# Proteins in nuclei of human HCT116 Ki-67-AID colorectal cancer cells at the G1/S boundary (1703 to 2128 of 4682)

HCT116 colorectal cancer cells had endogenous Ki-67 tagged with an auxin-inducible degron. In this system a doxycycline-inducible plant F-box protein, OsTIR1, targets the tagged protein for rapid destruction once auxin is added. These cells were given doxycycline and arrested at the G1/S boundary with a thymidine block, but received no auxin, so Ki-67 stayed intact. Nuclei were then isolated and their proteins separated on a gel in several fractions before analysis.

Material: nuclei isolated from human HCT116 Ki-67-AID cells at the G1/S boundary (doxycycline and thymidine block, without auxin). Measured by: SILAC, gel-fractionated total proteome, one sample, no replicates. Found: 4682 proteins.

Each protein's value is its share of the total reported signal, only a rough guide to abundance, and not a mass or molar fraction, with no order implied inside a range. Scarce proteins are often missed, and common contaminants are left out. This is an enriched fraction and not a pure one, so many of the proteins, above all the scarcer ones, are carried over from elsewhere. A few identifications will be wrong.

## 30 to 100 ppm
gene	protein
ABCB6	ATP-binding cassette sub-family B member 6
ABHD16A	Phosphatidylserine lipase ABHD16A
ACOX3	Peroxisomal acyl-coenzyme A oxidase 3
ACSL1	Long-chain-fatty-acid--CoA ligase 1
ACTR1A	Alpha-centractin
ADAM15	Disintegrin and metalloproteinase domain-containing protein 15
ADPGK	ADP-dependent glucokinase
ADSL	Adenylosuccinate lyase
AFDN	Afadin
AGK	Acylglycerol kinase, mitochondrial
AGPAT5	1-acyl-sn-glycerol-3-phosphate acyltransferase epsilon
AHCYL1	S-adenosylhomocysteine hydrolase-like protein 1
ALDH1A3	Retinaldehyde dehydrogenase 3
ALDH4A1	Delta-1-pyrroline-5-carboxylate dehydrogenase, mitochondrial
AMFR	E3 ubiquitin-protein ligase AMFR
ANLN	Anillin
AP3D1	AP-3 complex subunit delta-1
APOOL	MICOS complex subunit MIC27
ARCN1	Coatomer subunit delta
ARHGEF16	Rho guanine nucleotide exchange factor 16
ARL8B	ADP-ribosylation factor-like protein 8B
ARMCX3	Armadillo repeat-containing X-linked protein 3
ARMH3	Armadillo-like helical domain-containing protein 3
ARPC1B	Actin-related protein 2/3 complex subunit 1B
ARVCF	Splicing regulator ARVCF
ATP1A3	Sodium/potassium-transporting ATPase subunit alpha-3
ATP6V1D	V-type proton ATPase subunit D
ATP6V1E1	V-type proton ATPase subunit E 1
ATP6V1G1	V-type proton ATPase subunit G 1
AUH	Methylglutaconyl-CoA hydratase, mitochondrial
AUP1	Lipid droplet-regulating VLDL assembly factor AUP1
BAG5	BAG family molecular chaperone regulator 5
BAG6	Large proline-rich protein BAG6
BAX	Apoptosis regulator BAX
BAZ2A	Bromodomain adjacent to zinc finger domain protein 2A
BCAM	Basal cell adhesion molecule
BCCIP	BRCA2 and CDKN1A-interacting protein
BCS1L	Mitochondrial chaperone BCS1
BLVRB	Flavin reductase (NADPH)
BZW1	eIF5-mimic protein 2
C11orf98	Uncharacterized protein C11orf98
CAB39	Calcium-binding protein 39
CALD1	Caldesmon
CAMK2G	Calcium/calmodulin-dependent protein kinase type II subunit gamma
CAP1	Adenylyl cyclase-associated protein 1
CAPG	Macrophage-capping protein
CAPZA2	F-actin-capping protein subunit alpha-2
CARS2	Probable cysteine--tRNA ligase, mitochondrial
CASK	Peripheral plasma membrane protein CASK
CAST	Calpastatin
CCDC124	Coiled-coil domain-containing protein 124
CCDC86	Coiled-coil domain-containing protein 86
CD109	CD109 antigen
CD59	CD59 glycoprotein
CDC27	Cell division cycle protein 27 homolog
CDC40	Pre-mRNA-processing factor 17
CDC42BPB	Serine/threonine-protein kinase MRCK beta
CDK9	Cyclin-dependent kinase 9
CELF1	CUGBP Elav-like family member 1
CENPB	Major centromere autoantigen B
CENPF	Centromere protein F
CEPT1	Choline/ethanolaminephosphotransferase 1
CERS6	Ceramide synthase 6
CETN2	Centrin-2
CFL1	Cofilin-1
CLINT1	Clathrin interactor 1
CLK3	Dual specificity protein kinase CLK3
CLTA	Clathrin light chain A
CLYBL	Citramalyl-CoA lyase, mitochondrial
CNOT9	CCR4-NOT transcription complex subunit 9
CNP	2',3'-cyclic-nucleotide 3'-phosphodiesterase
COPE	Coatomer subunit epsilon
COQ8A	Atypical kinase COQ8A, mitochondrial
COQ9	Ubiquinone biosynthesis protein COQ9, mitochondrial
CPVL	Probable serine carboxypeptidase CPVL
CRYZ	Quinone oxidoreductase
CSDE1	Cold shock domain-containing protein E1
CSE1L	Exportin-2
CSNK1G3/CSNK1G1	Casein kinase I isoform gamma-3
CSNK2A2	Casein kinase II subunit alpha'
CSPG4	Chondroitin sulfate proteoglycan 4
CTBP2	C-terminal-binding protein 2
CTPS1	CTP synthase 1
CTTN	Src substrate cortactin
CUX1	Homeobox protein cut-like 1
CYB5A	Cytochrome b5
CYBC1	Cytochrome b-245 chaperone 1
DCTN2	Dynactin subunit 2
DDB2	DNA damage-binding protein 2
DDX19B	ATP-dependent RNA helicase DDX19B
DDX55	ATP-dependent RNA helicase DDX55
DGLUCY	D-glutamate cyclase, mitochondrial
DHCR7	7-dehydrocholesterol reductase
DHRS1	Dehydrogenase/reductase SDR family member 1
DHRS2	Dehydrogenase/reductase SDR family member 2, mitochondrial
DHRS4	Dehydrogenase/reductase SDR family member 4
DHX16	Pre-mRNA-splicing factor ATP-dependent RNA helicase DHX16
DHX29	ATP-dependent RNA helicase DHX29
DHX33	ATP-dependent RNA helicase DHX33
DHX37	Probable ATP-dependent RNA helicase DHX37
DIAPH1	Protein diaphanous homolog 1
DIDO1	Death-inducer obliterator 1
DIMT1	Dimethyladenosine transferase
DNAJA2	DnaJ homolog subfamily A member 2
DNAJC10	DnaJ homolog subfamily C member 10
DNAJC16	DnaJ homolog subfamily C member 16
DNM1L	Dynamin-1-like protein
DOCK6	Dedicator of cytokinesis protein 6
DOLPP1	Dolichyldiphosphatase 1
DPP7	Dipeptidyl peptidase 2
DPY19L1	Protein C-mannosyl-transferase DPY19L1
DR1	Protein Dr1
EBP	3-beta-hydroxysteroid-Delta(8),Delta(7)-isomerase
ECE1	Endothelin-converting enzyme 1
ECHDC1	Ethylmalonyl-CoA decarboxylase
EDC4	Enhancer of mRNA-decapping protein 4
EEA1	Early endosome antigen 1
EHBP1L1	EH domain-binding protein 1-like protein 1
EI24	Etoposide-induced protein 2.4 homolog
EIF4B	Eukaryotic translation initiation factor 4B
ELMO3	Engulfment and cell motility protein 3
EMC2	ER membrane protein complex subunit 2
ENDOG	Endonuclease G, mitochondrial
ENPP4	Bis(5'-adenosyl)-triphosphatase ENPP4
ENY2	Transcription and mRNA export factor ENY2
EPHX2	Bifunctional epoxide hydrolase 2
EPS15L1	Epidermal growth factor receptor substrate 15-like 1
ERAL1	GTPase Era, mitochondrial
ERBIN	Erbin
ERCC2	General transcription and DNA repair factor IIH helicase subunit XPD
EXOC5	Exocyst complex component 5
EXOSC6	Exosome complex component MTR3
EXOSC9	Exosome complex component RRP45
F11R	Junctional adhesion molecule A
FABP5	Fatty acid-binding protein 5
FAM169A	Soluble lamin-associated protein of 75 kDa
FAM98B	Protein FAM98B
FARP1	FERM, ARHGEF and pleckstrin domain-containing protein 1
FASTKD5	FAST kinase domain-containing protein 5, mitochondrial
FBXL12	F-box/LRR-repeat protein 12
FDFT1	Squalene synthase
FKBP10	Peptidyl-prolyl cis-trans isomerase FKBP10
FKBP4	Peptidyl-prolyl cis-trans isomerase FKBP4
FKBP8	Peptidyl-prolyl cis-trans isomerase FKBP8
FLAD1	FAD synthase
FLNC	Filamin-C
FOXRED1	FAD-dependent oxidoreductase domain-containing protein 1
GALNT3	Polypeptide N-acetylgalactosaminyltransferase 3
GAR1	H/ACA ribonucleoprotein complex subunit 1
GATB	Glutamyl-tRNA(Gln) amidotransferase subunit B, mitochondrial
GBF1	Golgi-specific brefeldin A-resistance guanine nucleotide exchange factor 1
GDI2	Rab GDP dissociation inhibitor beta
GFM2	Ribosome-releasing factor 2, mitochondrial
GFPT1	Glutamine--fructose-6-phosphate aminotransferase [isomerizing] 1
GGH	Gamma-glutamyl hydrolase
GLB1L2	Beta-galactosidase-1-like protein 2
GLYR1	Cytokine-like nuclear factor N-PAC
GMPS	GMP synthase [glutamine-hydrolyzing]
GPAA1	GPI-anchor transamidase component GPAA1
GPRC5A	Retinoic acid-induced protein 3
GPX1	Glutathione peroxidase 1
GPX8	Probable glutathione peroxidase 8
GTPBP8	GTP-binding protein 8
HARS2	Histidine--tRNA ligase, mitochondrial
HBS1L	HBS1-like protein
HELLS	Lymphoid-specific helicase
HERC2	E3 ubiquitin-protein ligase HERC2
HEXIM1	Protein HEXIM1
HIP1	Huntingtin-interacting protein 1
HLA-A	HLA class I histocompatibility antigen, A alpha chain
HMGB3	High mobility group protein B3
HMOX1	Heme oxygenase 1
HNRNPAB	Heterogeneous nuclear ribonucleoprotein A/B
HSD17B8	(3R)-3-hydroxyacyl-CoA dehydrogenase
IDH1	Isocitrate dehydrogenase [NADP] cytoplasmic
INTS11	Integrator complex subunit 11
INTS6	Integrator complex subunit 6
INTS9	Integrator complex subunit 9
IPO4	Importin-4
IPO7	Importin-7
ITGA5	Integrin alpha-5
ITPR1	Inositol 1,4,5-trisphosphate-gated calcium channel ITPR1
KARS1	Lysine--tRNA ligase
KIF2A	Kinesin-like protein KIF2A
KIF4A	Chromosome-associated kinesin KIF4A
KMT2A	Histone-lysine N-methyltransferase 2A
LAMB2	Laminin subunit beta-2
LGMN	Legumain
LMAN2L	VIP36-like protein
LRBA	Lipopolysaccharide-responsive and beige-like anchor protein
LRRC8C	Volume-regulated anion channel subunit LRRC8C
LYPLA1	Acyl-protein thioesterase 1
M6PR	Cation-dependent mannose-6-phosphate receptor
MAGOH/MAGOHB	Protein mago nashi homolog
MAGT1	Dolichyl-diphosphooligosaccharide--protein glycosyltransferase subunit MAGT1
MAIP1	m-AAA protease-interacting protein 1, mitochondrial
MAN1B1	Endoplasmic reticulum mannosyl-oligosaccharide 1,2-alpha-mannosidase
MAPK1	Mitogen-activated protein kinase 1
MARS1	Methionine--tRNA ligase, cytoplasmic
MARS2	Methionine--tRNA ligase, mitochondrial
MAU2	MAU2 chromatid cohesion factor homolog
MBD2	Methyl-CpG-binding domain protein 2
MBLAC2	Acyl-coenzyme A thioesterase MBLAC2
MBNL1	Muscleblind-like protein 1
MCTS1	Malignant T-cell-amplified sequence 1
MDH1	Malate dehydrogenase, cytoplasmic
MED13	Mediator of RNA polymerase II transcription subunit 13
MED13L	Mediator of RNA polymerase II transcription subunit 13-like
MED16	Mediator of RNA polymerase II transcription subunit 16
MED17	Mediator of RNA polymerase II transcription subunit 17
MED27	Mediator of RNA polymerase II transcription subunit 27
METTL15	12S rRNA N(4)-cytidine methyltransferase METTL15
MICU2	Calcium uptake protein 2, mitochondrial
MMAB	Corrinoid adenosyltransferase MMAB
MORC3	MORC family CW-type zinc finger protein 3
MOV10	Helicase MOV-10
MPDU1	Mannose-P-dolichol utilization defect 1 protein
MPHOSPH8	M-phase phosphoprotein 8
MPP7	MAGUK p55 subfamily member 7
MPV17	Mitochondrial inner membrane protein Mpv17
MPV17L2	Mpv17-like protein 2
MRM3	rRNA methyltransferase 3, mitochondrial
MRPL14	Large ribosomal subunit protein uL14m
MRPL22	Large ribosomal subunit protein uL22m
MRPL24	Large ribosomal subunit protein uL24m
MRPL3	Large ribosomal subunit protein uL3m
MRPS10	Small ribosomal subunit protein uS10m
MRPS12	Small ribosomal subunit protein uS12m
MRPS14	Small ribosomal subunit protein uS14m
MRPS17	Small ribosomal subunit protein uS17m
MRPS18B	Small ribosomal subunit protein mS40
MRPS24	Small ribosomal subunit protein uS3m
MRPS7	Small ribosomal subunit protein uS7m
MSMO1	Methylsterol monooxygenase 1
MST1R	Macrophage-stimulating protein receptor
MT-ND1	NADH-ubiquinone oxidoreductase chain 1
MT-ND4	NADH-ubiquinone oxidoreductase chain 4
MTOR	Serine/threonine-protein kinase mTOR
MTPAP	Poly(A) RNA polymerase, mitochondrial
MTX1	Metaxin-1
NAA25	N-alpha-acetyltransferase 25, NatB auxiliary subunit
NACA	Nascent polypeptide-associated complex subunit alpha
NACC1	Nucleus accumbens-associated protein 1
NAP1L1	Nucleosome assembly protein 1-like 1
NAP1L4	Nucleosome assembly protein 1-like 4
NAPA	Alpha-soluble NSF attachment protein
NAXE	NAD(P)H-hydrate epimerase
NCBP2AS2	Protein NCBP2AS2
NDUFAF3	NADH dehydrogenase [ubiquinone] 1 alpha subcomplex assembly factor 3
NDUFB8	NADH dehydrogenase [ubiquinone] 1 beta subcomplex subunit 8, mitochondrial
NELFA	Negative elongation factor A
NELFCD	Negative elongation factor C/D
NFS1	Cysteine desulfurase
NFU1	NFU1 iron-sulfur cluster scaffold homolog, mitochondrial
NFYB	Nuclear transcription factor Y subunit beta
NIBAN2	Protein Niban 2
NKRF	NF-kappa-B-repressing factor
NME3	Nucleoside diphosphate kinase 3
NMT1	Glycylpeptide N-tetradecanoyltransferase 1
NOA1	Nitric oxide-associated protein 1
NOP16	Nucleolar protein 16
NOP53	Ribosome biogenesis protein NOP53
NQO1	NAD(P)H dehydrogenase [quinone] 1
NSUN2	RNA cytosine C(5)-methyltransferase NSUN2
NT5DC3	5'-nucleotidase domain-containing protein 3
OGT	UDP-N-acetylglucosamine--peptide N-acetylglucosaminyltransferase 110 kDa subunit
OSBPL3	Oxysterol-binding protein-related protein 3
OSTC	Oligosaccharyltransferase complex subunit OSTC
OVCA2	Esterase OVCA2
OXA1L	Mitochondrial inner membrane protein OXA1L
PAFAH1B2	Platelet-activating factor acetylhydrolase IB subunit alpha2
PAFAH1B3	Platelet-activating factor acetylhydrolase IB subunit alpha1
PAK2	Serine/threonine-protein kinase PAK 2
PALS2	Protein PALS2
PARN	Poly(A)-specific ribonuclease PARN
PAXBP1	PAX3- and PAX7-binding protein 1
PCCB	Propionyl-CoA carboxylase beta chain, mitochondrial
PCM1	Pericentriolar material 1 protein
PCMT1	Protein-L-isoaspartate(D-aspartate) O-methyltransferase
PDF	Peptide deformylase, mitochondrial
PEX14	Peroxisomal membrane protein PEX14
PGM1	Phosphoglucomutase-1
PGRMC1	Membrane-associated progesterone receptor component 1
PHC2	Polyhomeotic-like protein 2
PI4K2A	Phosphatidylinositol 4-kinase type 2-alpha
PIEZO1	Piezo-type mechanosensitive ion channel component 1
PLD3	5'-3' exonuclease PLD3
PLEK2	Pleckstrin-2
PNN	Pinin
POGLUT3	Protein O-glucosyltransferase 3
POLE	DNA polymerase epsilon catalytic subunit A
POLR1B	DNA-directed RNA polymerase I subunit RPA2
POLR2D	DNA-directed RNA polymerase II subunit RPB4
POLR2E	DNA-directed RNA polymerases I, II, and III subunit RPABC1
POLR2G	DNA-directed RNA polymerase II subunit RPB7
PON2	Serum paraoxonase/arylesterase 2
POP7	Ribonuclease P protein subunit p20
PPFIA1	Liprin-alpha-1
PPIF	Peptidyl-prolyl cis-trans isomerase F, mitochondrial
PPIL4	Peptidyl-prolyl cis-trans isomerase-like 4
PRKAR1A	cAMP-dependent protein kinase type I-alpha regulatory subunit
PRKRA	Interferon-inducible double-stranded RNA-dependent protein kinase activator A
PSAT1	Phosphoserine aminotransferase
PSMA3	Proteasome subunit alpha type-3
PSMA5	Proteasome subunit alpha type-5
PSMB4	Proteasome subunit beta type-4
PSMB5	Proteasome subunit beta type-5
PSMC2	26S proteasome regulatory subunit 7
PSMC4	26S proteasome regulatory subunit 6B
PSMD14	26S proteasome non-ATPase regulatory subunit 14
PSMD8	26S proteasome non-ATPase regulatory subunit 8
PSME1	Proteasome activator complex subunit 1
PTRH1	Peptidyl-tRNA hydrolase
PUS1	Pseudouridylate synthase 1 homolog
RAB22A	Ras-related protein Rab-22A
RAB31	Ras-related protein Rab-31
RAB4A	Ras-related protein Rab-4A
RAB5B	Ras-related protein Rab-5B
RAP2C	Ras-related protein Rap-2c
RARS2	Probable arginine--tRNA ligase, mitochondrial
RBBP5	Retinoblastoma-binding protein 5
RBM12	RNA-binding protein 12
RBM22	Pre-mRNA-splicing factor RBM22
RBM47	RNA-binding protein 47
RLF	Zinc finger protein Rlf
RMDN1	Regulator of microtubule dynamics protein 1
RNF2	E3 ubiquitin-protein ligase RING2
RNF213	E3 ubiquitin-protein ligase RNF213
RPA2	Replication protein A 32 kDa subunit
RPL35	Large ribosomal subunit protein uL29
RPP25L	Ribonuclease P protein subunit p25-like protein
RRP7A	Ribosomal RNA-processing protein 7 homolog A
RSF1	Remodeling and spacing factor 1
RXRB	Retinoic acid receptor RXR-beta
S100A11	Protein S100-A11
SAR1A	Small COPII coat GTPase SAR1A
SAR1B	Small COPII coat GTPase SAR1B
SARS1	Serine--tRNA ligase, cytoplasmic
SCARB2	Lysosome membrane protein 2
SCD	Stearoyl-CoA desaturase
SCFD2	Sec1 family domain-containing protein 2
SCPEP1	Retinoid-inducible serine carboxypeptidase
SEC23B	Protein transport protein Sec23B
SEC24B	Protein transport protein Sec24B
SET/SETSIP	Protein SET
SF3A2	Splicing factor 3A subunit 2
SIL1	Nucleotide exchange factor SIL1
SIPA1L1	Signal-induced proliferation-associated 1-like protein 1
SIRT6	NAD-dependent protein deacylase sirtuin-6
SLC12A4	Solute carrier family 12 member 4
SLC25A15	Mitochondrial ornithine transporter 1
SLC25A17	Peroxisomal membrane protein PMP34
SLC25A4	ADP/ATP translocase 1
SLC25A40	Mitochondrial glutathione transporter SLC25A40
SLC30A1	Proton-coupled zinc antiporter SLC30A1
SLC35A4	SLC35A4 upstream open reading frame protein
SLC39A7	Zinc transporter SLC39A7
SLC4A7	Sodium bicarbonate cotransporter 3
SLC67A1	Solute carrier family 67 member A1
SLTM	SAFB-like transcription modulator
SMARCA1	SWI/SNF-related matrix-associated actin-dependent regulator of chromatin subfamily A member 1
SMC5	Structural maintenance of chromosomes protein 5
SNAP23	Synaptosomal-associated protein 23
SNU13	NHP2-like protein 1
SNX2	Sorting nexin-2
SNX3	Sorting nexin-3
SPRYD7	SPRY domain-containing protein 7
SRFBP1	Serum response factor-binding protein 1
SRP54	Signal recognition particle subunit SRP54
STAG1	Cohesin subunit SA-1
STX6	Syntaxin-6
STX8	Syntaxin-8
SUMF2	Inactive C-alpha-formylglycine-generating enzyme 2
SUMO1/SUMO1P1	Small ubiquitin-related modifier 1
SUOX	Sulfite oxidase, mitochondrial
SYNGR2	Synaptogyrin-2
SYVN1	E3 ubiquitin-protein ligase synoviolin
TAF5	Transcription initiation factor TFIID subunit 5
TARS1	Threonine--tRNA ligase 1, cytoplasmic
TCEA1	Transcription elongation factor A protein 1
TCF25	Ribosome quality control complex subunit TCF25
TCIRG1	V-type proton ATPase 116 kDa subunit a 3
TEFM	Transcription elongation factor, mitochondrial
TFAM	Transcription factor A, mitochondrial
TFB2M	Dimethyladenosine transferase 2, mitochondrial
TIMM17A	Mitochondrial import inner membrane translocase subunit Tim17-A
TIMM29	Mitochondrial import inner membrane translocase subunit Tim29
TIMM8A	Mitochondrial import inner membrane translocase subunit Tim8 A
TLK1	Serine/threonine-protein kinase tousled-like 1
TM9SF3	Transmembrane 9 superfamily member 3
TMA16	Translation machinery-associated protein 16
TMED1	Transmembrane emp24 domain-containing protein 1
TMEM205	Transmembrane protein 205
TMEM41A	Transmembrane protein 41A
TNPO3	Transportin-3
TONSL	Tonsoku-like protein
TPBG	Trophoblast glycoprotein
TRMT1L	tRNA (guanine(27)-N(2))-dimethyltransferase
TSPO	Translocator protein
TSR1	Pre-rRNA-processing protein TSR1 homolog
TXNRD2	Thioredoxin reductase 2, mitochondrial
UBE2I	SUMO-conjugating enzyme UBC9
UFD1	Ubiquitin recognition factor in ER-associated degradation protein 1
UFSP2	Ufm1-specific protease 2
UTP11	Probable U3 small nucleolar RNA-associated protein 11
VPS26A	Vacuolar protein sorting-associated protein 26A
VPS33A	Vacuolar protein sorting-associated protein 33A
VTI1A	Vesicle transport through interaction with t-SNAREs homolog 1A
WDR5	WD repeat-containing protein 5
WDR82	WD repeat-containing protein 82
WDR89	WD repeat-containing protein 89
XAB2	Pre-mRNA-splicing factor SYF1
XPC	DNA repair protein complementing XP-C cells
XRCC1	DNA repair protein XRCC1
XRN1	5'-3' exoribonuclease 1
YKT6	Synaptobrevin homolog YKT6
YLPM1	YLP motif-containing protein 1
YME1L1	ATP-dependent zinc metalloprotease YME1L1
YWHAG	14-3-3 protein gamma
YWHAQ	14-3-3 protein theta
ZBTB40	Zinc finger and BTB domain-containing protein 40
ZC3H13	Zinc finger CCCH domain-containing protein 13
ZDHHC5	Palmitoyltransferase ZDHHC5
ZFPL1	Zinc finger protein-like 1
ZNF207	BUB3-interacting and GLEBS motif-containing protein ZNF207
ZNF638	Zinc finger protein 638